# Oryza sativa Os04g0102500 (Os04g0102500 protein) [Q7XTB5]

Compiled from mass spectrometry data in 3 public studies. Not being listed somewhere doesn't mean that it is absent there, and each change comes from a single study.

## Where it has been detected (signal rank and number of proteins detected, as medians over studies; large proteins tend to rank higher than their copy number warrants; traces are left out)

cultured cells; rank 820 of 1900 (1 study)
shoot (Oryza sativa with Rhizoctonia solani); rank 2800 of 4300 (1 study)
shoot; rank 2900 of 4300 (1 study)
leaf; rank 3700 of 6200 (1 study)